Pseudomonas aeruginosa rluC, Ribosomal large subunit pseudouridine synthase C [Q9HZM9]

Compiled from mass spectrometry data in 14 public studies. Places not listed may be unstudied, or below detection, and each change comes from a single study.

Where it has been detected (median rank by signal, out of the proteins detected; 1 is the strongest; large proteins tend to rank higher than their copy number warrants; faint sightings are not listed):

cultured cells (Pseudomonas aeruginosa with Pseudomonas phage phiKZ)  no. 1100 of 3000 (2 studies, 780 to 1400)
cultured cells  no. 1300 of 2800 (11 studies, middle half 1200 to 1400)
cultured cells (Pseudomonas aeruginosa with Pseudomonas phage WCHPA-P1)  no. 1600 of 3400 (1 study)
intracellular in epithelial cells (Pseudomonas aeruginosa with Homo sapiens)  no. 2400 of 4200 (1 study)

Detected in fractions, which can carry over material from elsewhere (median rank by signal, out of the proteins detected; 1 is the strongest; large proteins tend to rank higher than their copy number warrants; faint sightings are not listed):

cultured cells, extracellular vesicles  no. 440 of 1800 (1 study)

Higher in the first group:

Pseudomonas aeruginosa cultured in LB medium to early stationary phase; oxaborole-resistant mutant 10 vs wild type: 1.9× (n=4)
Pseudomonas aeruginosa cultured in LB medium to early stationary phase; oxaborole-resistant mutant 11 vs wild type: 1.9× (n=4)
Pseudomonas aeruginosa UCBPP-PA14 cells in MOPS minimal medium; nutrient-replete growth vs 48 h nitrogen starvation: 1.6× (n=4)